Title: Nuclear pore-enriched fraction of parental human DLD-1 colorectal cancer cells (rows 1–174 of 2789)

DLD-1 is a human colorectal adenocarcinoma cell line. Cells were extracted in place with Triton X-100 and low SDS and treated with RNase. The material was then eluted with the detergent Empigen to obtain a fraction enriched in nuclear pore complexes. This is the unmodified parental line, used as a reference for degron-tagged derivatives.

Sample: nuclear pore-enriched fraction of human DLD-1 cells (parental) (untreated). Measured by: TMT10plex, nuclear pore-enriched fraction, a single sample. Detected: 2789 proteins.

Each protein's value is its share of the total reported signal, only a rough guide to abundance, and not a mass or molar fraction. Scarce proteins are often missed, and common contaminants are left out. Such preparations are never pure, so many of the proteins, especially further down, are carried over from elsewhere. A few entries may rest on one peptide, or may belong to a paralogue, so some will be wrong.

PLEC (Plectin): 5.2%, usual location: cytoplasm and cytoskeleton; LMNA (Prelamin-A/C): 4.3%, usual location: nucleus and nucleoplasm; AHNAK (Neuroblast differentiation-associated protein AHNAK): 2.4%, usual location: nucleus; DSP (Desmoplakin): 1.6%, usual location: cell junction and desmosome; LMNB1 (Lamin-B1): 1.5%, usual location: nucleus; SFPQ (Splicing factor, proline- and glutamine-rich): 1.4%, usual location: nucleus and cytoplasm; NONO (Non-POU domain-containing octamer-binding protein): 1.3%, usual location: nucleus and nucleolus; GAPDH (Glyceraldehyde-3-phosphate dehydrogenase): 1.3%, usual location: cytoplasm and cytosol; SPTBN1 (Spectrin beta chain, non-erythrocytic 1): 1.2%, usual location: cytoplasm and cytoskeleton; PARP1 (Poly [ADP-ribose] polymerase 1): 1.2%, usual location: chromosome and nucleus; SPTAN1 (Spectrin alpha chain, non-erythrocytic 1): 0.94%, usual location: cytoplasm and cytoskeleton; HNRNPL (Heterogeneous nuclear ribonucleoprotein L): 0.87%, usual location: nucleus and nucleoplasm; FLNA (Filamin-A): 0.79%, usual location: cytoplasm and cell cortex; LMNB2 (Lamin-B2): 0.76%, usual location: nucleus; EEF1A1 (Elongation factor 1-alpha 1): 0.69%, usual location: cytoplasm and nucleus; TPR (Nucleoprotein TPR): 0.63%, usual location: nucleus and nuclear pore complex; HNRNPA2B1 (Heterogeneous nuclear ribonucleoproteins A2/B1): 0.56%, usual location: nucleus and nucleoplasm; SEPTIN9 (Septin-9): 0.55%, usual location: cytoplasm and cytoskeleton; SMCHD1 (Structural maintenance of chromosomes flexible hinge domain-containing protein 1): 0.54%, usual location: chromosome; HMGB1 (High mobility group protein B1): 0.53%, usual location: nucleus and chromosome; HNRNPA1 (Heterogeneous nuclear ribonucleoprotein A1): 0.51%, usual location: nucleus and cytoplasm; PPL (Periplakin): 0.5%, usual location: cell junction and desmosome; DDX5 (Probable ATP-dependent RNA helicase DDX5): 0.5%, usual location: nucleus and nucleolus; MYH9 (Myosin-9): 0.49%, usual location: cytoplasm and cytoskeleton; HNRNPA3 (Heterogeneous nuclear ribonucleoprotein A3): 0.48%, usual location: nucleus; PRPF8 (Pre-mRNA-processing-splicing factor 8): 0.48%, usual location: nucleus; HNRNPU (Heterogeneous nuclear ribonucleoprotein U): 0.45%, usual location: nucleus and chromosome; SNRNP200 (U5 small nuclear ribonucleoprotein 200 kDa helicase): 0.43%, usual location: nucleus; CTTN (Src substrate cortactin): 0.41%, usual location: cytoplasm and cytoskeleton.
TOP2A (DNA topoisomerase 2-alpha): 0.41%, usual location: cytoplasm and nucleus; RANBP2 (E3 SUMO-protein ligase RanBP2): 0.4%, usual location: nucleus and nuclear pore complex; RCC2 (Protein RCC2): 0.38%, usual location: nucleus and nucleolus; CORO1C (Coronin-1C): 0.37%, usual location: cell membrane and cell projection; HMGB2 (High mobility group protein B2): 0.37%, usual location: nucleus and chromosome; DDX21 (Nucleolar RNA helicase 2): 0.36%, usual location: nucleus and nucleolus; SMC3 (Structural maintenance of chromosomes protein 3): 0.34%, usual location: nucleus and chromosome; SMC1A (Structural maintenance of chromosomes protein 1A): 0.34%, usual location: nucleus and chromosome; LIMA1 (LIM domain and actin-binding protein 1): 0.33%, usual location: cytoplasm and cell junction; FLNB (Filamin-B): 0.33%, usual location: cytoplasm and cell cortex; NPM1 (Nucleophosmin): 0.32%, usual location: nucleus and nucleolus; CKAP4 (Cytoskeleton-associated protein 4): 0.32%, usual location: endoplasmic reticulum and cell membrane; FUS (RNA-binding protein FUS): 0.31%, usual location: nucleus; CORO1A (Coronin-1A): 0.31%, usual location: cytoplasm and cytoskeleton; ACIN1 (Apoptotic chromatin condensation inducer in the nucleus): 0.3%, usual location: nucleus and nucleoplasm; SYNCRIP (Heterogeneous nuclear ribonucleoprotein Q): 0.3%, usual location: cytoplasm and microsome; HNRNPC (Heterogeneous nuclear ribonucleoproteins C1/C2): 0.29%, usual location: nucleus; DNMT1 (DNA (cytosine-5)-methyltransferase 1): 0.29%, usual location: nucleus; EZR (Ezrin): 0.27%, usual location: apical cell membrane and cell projection; LMO7 (LIM domain only protein 7): 0.27%; NOP56 (Nucleolar protein 56): 0.27%, usual location: nucleus and nucleolus; CHD4 (Chromodomain-helicase-DNA-binding protein 4): 0.27%, usual location: nucleus and cytoplasm; SNRNP70 (U1 small nuclear ribonucleoprotein 70 kDa): 0.26%, usual location: nucleus and nucleoplasm; RBMX (RNA-binding motif protein, X chromosome): 0.26%, usual location: nucleus; MKI67 (Proliferation marker protein Ki-67): 0.26%, usual location: chromosome and nucleus; NCL (Nucleolin): 0.26%, usual location: nucleus and nucleolus; DSG2 (Desmoglein-2): 0.26%, usual location: cell membrane and cell junction; DDX17 (Probable ATP-dependent RNA helicase DDX17): 0.26%, usual location: nucleus and nucleolus; HNRNPA0 (Heterogeneous nuclear ribonucleoprotein A0): 0.26%, usual location: nucleus.
NOLC1 (Nucleolar and coiled-body phosphoprotein 1): 0.25%, usual location: nucleus and nucleolus; MISP (Mitotic interactor and substrate of PLK1): 0.25%, usual location: cell junction and focal adhesion; HNRNPR (Heterogeneous nuclear ribonucleoprotein R): 0.25%, usual location: nucleus and microsome; SUPT16H (FACT complex subunit SPT16): 0.25%, usual location: nucleus and chromosome; SUB1 (Activated RNA polymerase II transcriptional coactivator p15): 0.24%, usual location: nucleus; TCOF1 (Treacle protein): 0.24%, usual location: nucleus and nucleolus; PPIB (Peptidyl-prolyl cis-trans isomerase B): 0.24%, usual location: virion and endoplasmic reticulum; MCM3 (DNA replication licensing factor MCM3): 0.23%, usual location: nucleus and chromosome; KTN1 (Kinectin): 0.23%, usual location: endoplasmic reticulum; HSPA8 (Heat shock cognate 71 kDa protein): 0.23%, usual location: cytoplasm and melanosome; CORO1B (Coronin-1B): 0.23%, usual location: cytoplasm and cytoskeleton; HSPA5 (Endoplasmic reticulum chaperone BiP): 0.23%, usual location: endoplasmic reticulum and melanosome; PRKDC (DNA-dependent protein kinase catalytic subunit): 0.22%, usual location: nucleus and nucleolus; MYO1C (Unconventional myosin-Ic): 0.22%, usual location: cytoplasm and nucleus; PSIP1 (PC4 and SFRS1-interacting protein): 0.22%, usual location: nucleus; TJP1 (Tight junction protein 1): 0.22%, usual location: cell membrane and cell junction; MYO1B (Unconventional myosin-Ib): 0.22%; MACF1 (Microtubule-actin cross-linking factor 1, isoforms 1/2/3/4/5): 0.22%, usual location: cytoplasm and cytoskeleton; SEPTIN7 (Septin-7): 0.22%, usual location: cytoplasm and chromosome; THOC2 (THO complex subunit 2): 0.21%, usual location: nucleus and cytoplasm; ALDOA (Fructose-bisphosphate aldolase A): 0.21%, usual location: cytoplasm and myofibril; PRPF40A (Pre-mRNA-processing factor 40 homolog A): 0.21%, usual location: nucleus; HCFC1 (Host cell factor 1): 0.21%, usual location: cytoplasm and nucleus; MCM4 (DNA replication licensing factor MCM4): 0.2%, usual location: nucleus and chromosome; EPRS1 (Bifunctional glutamate/proline--tRNA ligase): 0.2%, usual location: cytoplasm and cytosol; ACTR2 (Actin-related protein 2): 0.2%, usual location: cytoplasm and cytoskeleton; PKP2 (Plakophilin-2): 0.2%, usual location: nucleus and cell junction; ILF3 (Interleukin enhancer-binding factor 3): 0.19%, usual location: nucleus and nucleolus; CGN (Cingulin): 0.19%, usual location: cell junction and tight junction.
SVIL (Supervillin): 0.19%, usual location: cell membrane and cytoplasm; PTBP1 (Polypyrimidine tract-binding protein 1): 0.19%, usual location: nucleus; DYNC1H1 (Cytoplasmic dynein 1 heavy chain 1): 0.19%, usual location: cytoplasm and cytoskeleton; PSPC1 (Paraspeckle component 1): 0.19%, usual location: nucleus and nucleolus; MAP4 (Microtubule-associated protein 4): 0.19%, usual location: cytoplasm and cytoskeleton; EFTUD2 (116 kDa U5 small nuclear ribonucleoprotein component): 0.19%, usual location: nucleus; MCM2 (DNA replication licensing factor MCM2): 0.19%, usual location: nucleus and chromosome; NUP153 (Nuclear pore complex protein Nup153): 0.19%, usual location: nucleus and nuclear pore complex; ARPC1B (Actin-related protein 2/3 complex subunit 1B): 0.18%, usual location: cytoplasm and cytoskeleton; SSRP1 (FACT complex subunit SSRP1): 0.18%, usual location: nucleus and nucleolus; CAPZB (F-actin-capping protein subunit beta): 0.18%, usual location: cytoplasm and cytoskeleton; DEK (Protein DEK): 0.18%, usual location: nucleus; PDCD11 (Protein RRP5 homolog): 0.18%, usual location: nucleus and nucleolus; HNRNPD (Heterogeneous nuclear ribonucleoprotein D0): 0.18%, usual location: nucleus and cytoplasm; RRBP1 (Ribosome-binding protein 1): 0.18%, usual location: endoplasmic reticulum; KHDRBS1 (KH domain-containing, RNA-binding, signal transduction-associated protein 1): 0.17%, usual location: nucleus and cytoplasm; UBTF (Nucleolar transcription factor 1): 0.17%, usual location: nucleus and nucleolus; RBM14 (RNA-binding protein 14): 0.17%, usual location: nucleus and nucleolus; RECQL (ATP-dependent DNA helicase Q1): 0.17%, usual location: nucleus; MDH2 (Malate dehydrogenase, mitochondrial): 0.17%, usual location: mitochondrion; RALY (RNA-binding protein Raly): 0.17%, usual location: nucleus; RAD50 (DNA repair protein RAD50): 0.16%, usual location: nucleus and chromosome; SAFB (Scaffold attachment factor B1): 0.16%, usual location: nucleus; NT5E (5'-nucleotidase): 0.16%, usual location: cell membrane; HNRNPK (Heterogeneous nuclear ribonucleoprotein K): 0.16%, usual location: cytoplasm and nucleus; SF3B3 (Splicing factor 3B subunit 3): 0.16%, usual location: nucleus; TOP1 (DNA topoisomerase 1): 0.16%, usual location: nucleus and nucleolus; TOP2B (DNA topoisomerase 2-beta): 0.16%, usual location: nucleus and nucleolus; MCM6 (DNA replication licensing factor MCM6): 0.16%, usual location: nucleus and chromosome.
CRYBG1 (Beta/gamma crystallin domain-containing protein 1): 0.16%; RBM25 (RNA-binding protein 25): 0.15%, usual location: nucleus and cytoplasm; CD2AP (CD2-associated protein): 0.15%, usual location: cytoplasm and cytoskeleton; UACA (Uveal autoantigen with coiled-coil domains and ankyrin repeats): 0.15%, usual location: nucleus and cytoplasm; DHX9 (ATP-dependent RNA helicase A): 0.15%, usual location: nucleus and nucleoplasm; JUP (Junction plakoglobin): 0.15%, usual location: cell junction and adherens junction; TUBB (Tubulin beta chain): 0.15%, usual location: cytoplasm and cytoskeleton; LUZP1 (Leucine zipper protein 1): 0.15%, usual location: cytoplasm and cytoskeleton; BAIAP2L1 (BAR/IMD domain-containing adapter protein 2-like 1): 0.15%, usual location: cytoplasm and cytoskeleton; THRAP3 (Thyroid hormone receptor-associated protein 3): 0.14%, usual location: nucleus and nucleoplasm; NUP98 (Nuclear pore complex protein Nup98-Nup96): 0.14%, usual location: nucleus and nuclear pore complex; ABCF1 (ATP-binding cassette sub-family F member 1): 0.14%, usual location: cytoplasm and nucleus; PKM (Pyruvate kinase PKM): 0.14%, usual location: cytoplasm and nucleus; DDX23 (Probable ATP-dependent RNA helicase DDX23): 0.14%, usual location: nucleus and chromosome; MCM5 (DNA replication licensing factor MCM5): 0.14%, usual location: nucleus and chromosome; PCNA (Proliferating cell nuclear antigen): 0.14%, usual location: nucleus; LIG3 (DNA ligase 3): 0.14%, usual location: mitochondrion and nucleus; SRSF3 (Serine/arginine-rich splicing factor 3): 0.14%, usual location: nucleus and cytoplasm; HNRNPAB (Heterogeneous nuclear ribonucleoprotein A/B): 0.14%, usual location: nucleus and cytoplasm; SF3B1 (Splicing factor 3B subunit 1): 0.14%, usual location: nucleus; RCC1 (Regulator of chromosome condensation): 0.14%, usual location: nucleus and chromosome; TJP2 (Tight junction protein 2): 0.14%, usual location: cell junction and adherens junction; SEPTIN2 (Septin-2): 0.13%, usual location: cytoplasm and cytoskeleton; SEPTIN11 (Septin-11): 0.13%, usual location: cytoplasm and cytoskeleton; ADNP (Activity-dependent neuroprotector homeobox protein): 0.13%, usual location: nucleus and chromosome; WDR36 (WD repeat-containing protein 36): 0.13%; BAIAP2 (BAR/IMD domain-containing adapter protein 2): 0.13%, usual location: cytoplasm and membrane; CNN3 (Calponin-3): 0.13%; NUP214 (Nuclear pore complex protein Nup214): 0.13%, usual location: nucleus and nuclear pore complex.
PRPF19 (Pre-mRNA-processing factor 19): 0.13%, usual location: nucleus and nucleoplasm; PBRM1 (Protein polybromo-1): 0.13%, usual location: nucleus; NUP133 (Nuclear pore complex protein Nup133): 0.13%, usual location: nucleus and nuclear pore complex; HSD17B4 (Peroxisomal multifunctional enzyme type 2): 0.13%, usual location: peroxisome; MYH10 (Myosin-10): 0.13%, usual location: cell projection and lamellipodium; ZNF638 (Zinc finger protein 638): 0.13%, usual location: nucleus; DHX15 (ATP-dependent RNA helicase DHX15): 0.13%, usual location: nucleus and nucleolus; SRRM2 (Serine/arginine repetitive matrix protein 2): 0.13%, usual location: nucleus; MPRIP (Myosin phosphatase Rho-interacting protein): 0.13%, usual location: cytoplasm and cytoskeleton; MYO1D (Unconventional myosin-Id): 0.12%, usual location: cytoplasm and perikaryon; NUP93 (Nuclear pore complex protein Nup93): 0.12%, usual location: nucleus and nuclear pore complex; FBL (rRNA 2'-O-methyltransferase fibrillarin): 0.12%, usual location: nucleus and nucleolus; SF3B2 (Splicing factor 3B subunit 2): 0.12%, usual location: nucleus; ARID1A (AT-rich interactive domain-containing protein 1A): 0.12%, usual location: nucleus; EIF2A (Eukaryotic translation initiation factor 2A): 0.12%; ALDH18A1 (Delta-1-pyrroline-5-carboxylate synthase): 0.12%, usual location: mitochondrion; BAZ1A (Bromodomain adjacent to zinc finger domain protein 1A): 0.12%, usual location: nucleus; RPL4 (Large ribosomal subunit protein uL4): 0.12%, usual location: cytoplasm; TAF15 (TATA-binding protein-associated factor 2N): 0.12%, usual location: nucleus and cytoplasm; ADD1 (Alpha-adducin): 0.12%, usual location: cytoplasm and cytoskeleton; RAE1 (mRNA export factor RAE1): 0.11%, usual location: cytoplasm and nucleus; RUVBL1 (RuvB-like 1): 0.11%, usual location: nucleus and nucleoplasm; ACTR3 (Actin-related protein 3): 0.11%, usual location: cytoplasm and cytoskeleton; CAPZA1 (F-actin-capping protein subunit alpha-1): 0.11%, usual location: cytoplasm and cytoskeleton; EWSR1 (RNA-binding protein EWS): 0.11%, usual location: nucleus and cytoplasm; CDC42BPB (Serine/threonine-protein kinase MRCK beta): 0.11%, usual location: cytoplasm and cell membrane; DBNL (Drebrin-like protein): 0.11%, usual location: cytoplasm and cytoskeleton; SMC6 (Structural maintenance of chromosomes protein 6): 0.11%, usual location: nucleus and chromosome; SMARCC1 (SWI/SNF complex subunit SMARCC1): 0.11%, usual location: nucleus and cytoplasm.

The fraction is crude. The nuclear lamina (lamin A/C, B1, B2), cytoskeletal linkers such as plectin, desmoplakin, AHNAK and spectrins, and hnRNP and paraspeckle proteins (SFPQ, NONO) rank above nucleoporins. Of the pore components, the basket protein TPR and the cytoplasmic filament protein RANBP2 are the most prominent. Keratins were excluded during the authors' processing, so their absence says nothing about the cells.